== Deoxyadenosine ==

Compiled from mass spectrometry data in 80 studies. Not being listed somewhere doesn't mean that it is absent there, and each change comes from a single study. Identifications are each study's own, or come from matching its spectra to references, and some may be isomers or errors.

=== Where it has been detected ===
• urine (Homo sapiens)	5 studies
• feces (Homo sapiens)	4 studies
• liver (Mus musculus)	4 studies
• heart (Mus musculus)	4 studies
• left ventricle (Homo sapiens)	3 studies
• infected red blood cells (Plasmodium falciparum with Homo sapiens)	3 studies
• right ventricle (Homo sapiens)	2 studies
• cecal contents (Mus musculus)	2 studies
• colon contents (Mus musculus)	2 studies
• frontal cortex (Mus musculus)	2 studies
• brain (Mus musculus)	2 studies
• right ventricle (Rattus norvegicus)	2 studies
• cultured cells (Saccharomyces cerevisiae)	2 studies
• surface seawater (microbial community)	2 studies
• cultured cells (Beauveria bassiana)	1 study
• MDCK cells (Canis lupus familiaris)	1 study
• mother bulb (Corydalis yanhusuo)	1 study
• son bulb (Corydalis yanhusuo)	1 study
• head (Drosophila melanogaster)	1 study
• cultured cells (Fusobacterium nucleatum)	1 study
• liver (Homo sapiens)	1 study
• blood platelets (Homo sapiens)	1 study
• red blood cells (Homo sapiens)	1 study
• HK-2 cells (Homo sapiens)	1 study
• 786-O cells (Homo sapiens)	1 study
• 786-M1A cells (Homo sapiens)	1 study
• 786-M2A cells (Homo sapiens)	1 study
• HOG cells (Homo sapiens)	1 study
• blood (Homo sapiens)	1 study
• blood plasma (Homo sapiens)	1 study
• thyroid (Homo sapiens)	1 study
• multiple myeloma cells (Homo sapiens)	1 study
• esophagus (Homo sapiens)	1 study
• glioblastoma cells (Homo sapiens)	1 study
• HEK293 cells (Homo sapiens)	1 study
• MIA PaCa-2 cells (Homo sapiens)	1 study
• CAR-T cells (Homo sapiens)	1 study
• saliva (Homo sapiens)	1 study
• PC-3 cells (Homo sapiens)	1 study
• small intestinal content (Mus musculus)	1 study
• cecal contents (Mus musculus with Clostridioides difficile)	1 study
• feces (Mus musculus)	1 study
• kidney cortex (Mus musculus)	1 study
• kidney (Mus musculus)	1 study
• hematopoietic stem and progenitor cells (Mus musculus)	1 study
• intestinal epithelial cells (Mus musculus)	1 study
• hypothalamus neurons (Mus musculus)	1 study
• small intestine contents (Mus musculus)	1 study
• small intestine contents (Mus musculus with Eggerthella lenta)	1 study
• small intestine (Mus musculus)	1 study
• microglia (Mus musculus)	1 study
• stomach contents (Mus musculus)	1 study
• proximal small intestine contents (Mus musculus)	1 study
• mid small intestine contents (Mus musculus)	1 study
• distal small intestine contents (Mus musculus)	1 study
• white adipose tissue (Mus musculus)	1 study
• cerebral cortex (Mus musculus)	1 study
• extensor digitorum longus muscle (Mus musculus)	1 study
• soleus muscle (Mus musculus)	1 study
• CD4+ T cells (Mus musculus)	1 study
• small cell lung cancer cells (Mus musculus)	1 study
• rumen fluid (Ovis aries)	1 study
• cultured cells (Porphyromonas gingivalis)	1 study
• cultured cells (Prochlorococcus marinus)	1 study
• cultured cells (Prochlorococcus marinus with Prochlorococcus phage P-SSP7)	1 study
• hippocampus (Rattus norvegicus)	1 study
• cortex (Rattus norvegicus)	1 study
• hypothalamus (Rattus norvegicus)	1 study
• heart (Rattus norvegicus)	1 study
• kidney (Rattus norvegicus)	1 study
• colon (Rattus norvegicus)	1 study
• spleen (Rattus norvegicus)	1 study
• ovary (Rattus norvegicus)	1 study
• lung (Rattus norvegicus)	1 study
• small intestine (Rattus norvegicus)	1 study
• liver (Rattus norvegicus)	1 study
• brown adipose tissue (Rattus norvegicus)	1 study
• cultured cells (Ruegeria pomeroyi)	1 study
• cultured cells (Trypanosoma brucei brucei)	1 study
• cultured cells (Veillonella parvula)	1 study
• small intestine lumen (microbial community with Homo sapiens)	1 study
• stool (microbial community with Homo sapiens)	1 study
• feces (microbial community with Homo sapiens)	1 study
• sea ice (microbial community)	1 study
• deep chlorophyll maximum (microbial community)	1 study
• seawater (microbial community)	1 study
• oceanic water column (microbial community)	1 study

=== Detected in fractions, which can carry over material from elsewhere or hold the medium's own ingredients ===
• egg, polar extract (Apis mellifera)	1 study
• cultured cells, culture medium (Eggerthella lenta)	1 study
• cardiac fibroblasts, culture medium (Homo sapiens)	1 study
• CAR-T cells, culture medium (Homo sapiens)	1 study
• culture medium (Mus musculus)	1 study
• cultured cells, culture medium (Veillonella parvula)	1 study
• surface seawater, particulate matter (microbial community)	1 study

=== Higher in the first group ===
• 4 h methionine removal vs 0 h (methionine-supplemented) — met6 knockout Saccharomyces cerevisiae CEN.PK cells — 2.4-fold (n=3)
• 15 h methionine removal vs 0 h (methionine-supplemented) — met6 knockout Saccharomyces cerevisiae CEN.PK cells — 2.6-fold (n=3)
• high-dose P-SSP7 infection vs no virus, 48 h — non-axenic Prochlorococcus MED4 cultures with associated heterotrophic bacteria — 4-fold (n=3)
• low-dose P-SSP7 infection vs no virus, 36 h — non-axenic Prochlorococcus MED4 cultures with associated heterotrophic bacteria — 5.4-fold (n=3)
• age 2 months vs birth — feces of infants and young children — 4.5-fold (n=40)
• age 6 months vs birth — feces of infants and young children — 6-fold (n=40)
• age 24 months vs birth — feces of infants and young children — 25-fold (n=40)
• BAY 2402234 vs DMSO, in empty-vector cells — human HOG oligodendroglioma cells expressing empty vector — 5.6-fold (n=8)
• BAY 2402234 vs DMSO, in IDH1 R132H cells — human HOG oligodendroglioma cells expressing IDH1 R132H — 5.1-fold (n=8)
• Exoc5 knockdown vs control — canine MDCK kidney cells — 3-fold (n=6)
• maturity period vs expansion period — mother bulbs of field-grown Corydalis yanhusuo — 4.2-fold (n=3)
• maturity period vs expansion period — son bulbs of field-grown Corydalis yanhusuo — 6-fold (n=3)

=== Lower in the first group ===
• high-fat diet (placebo water) vs chow diet — cecal contents of C57BL/6J mice — 9.6-fold (n=3)
• metronidazole vs placebo, both on high-fat diet — cecal contents of 129S1/SvImJ mice — 2.6-fold (n=4)
• vancomycin vs placebo, both on high-fat diet — cecal contents of 129S1/SvImJ mice — 4.1-fold (n=4)
• lactate plus nitrate vs nitrate alone — Veillonella parvula cells grown anaerobically in SK medium — 2.8-fold (n=3)
• CHCHD10 S55L mutant vs wild type at 125 days — heart tissue of mice — 4.4-fold (n=6)
• CHCHD10 S55L mutant vs wild type at 225 days — heart tissue of mice — 4.4-fold (n=5)
• transverse aortic constriction vs sham surgery, both on vehicle — heart tissue of mice — 2-fold (n=4)
• P. falciparum-infected vs uninfected red blood cells, both untreated — magnetically purified Plasmodium falciparum 3D7 trophozoite-infected human red blood cells vs uninfected human red blood cells — 6-fold (n=3, technical repeats)
• Dars2 knockout vs control, both Dars2 fl/fl mice given tamoxifen — intestinal epithelial cells from the proximal small intestine of adult Dars2 fl/fl mice — 2.1-fold (n=8)
• ASCL1-high neuroendocrine floaters vs ASCL1-low non-neuroendocrine stickers — small cell lung cancer cells derived from Rb1/Trp53 floxed (RP) mouse tumours — 1.8-fold (n=10)
• gallstone disease with Liver Qi Stagnation vs healthy — urine of adult humans — 1.8-fold (n=30)

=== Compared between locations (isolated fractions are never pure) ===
• 175 m vs deep chlorophyll maximum — suspended particulate matter from the North Pacific Subtropical Gyre collected on 0.2 um filters — 2.7-fold lower (n=33)
• son bulb vs mother bulb, expansion period — Corydalis yanhusuo — 2.1-fold higher (n=3)
• son bulb vs mother bulb, maturity period — Corydalis yanhusuo — 3.1-fold higher (n=3)